**Toxoplasma gondii SAG-related sequence SRS12B (TGGT1_321480)**

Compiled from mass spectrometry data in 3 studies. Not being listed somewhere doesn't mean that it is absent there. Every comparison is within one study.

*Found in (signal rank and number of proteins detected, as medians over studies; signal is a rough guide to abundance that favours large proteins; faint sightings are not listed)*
• tachyzoites [#2000 of 4800 (2 studies, 1500 to 2500)]

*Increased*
• iron depletion (deferoxamine) vs control — Toxoplasma gondii GT1 tachyzoites purified from infected human foreskin fibroblast cultures — 3.1x (n=3)
• 1% oxygen vs 21% oxygen, in parasites with wild-type TgPRO — Toxoplasma gondii tachyzoites (RH dKU80 background) complemented with TgPRO, grown in human fibroblasts and isolated — 1.5x (n=3)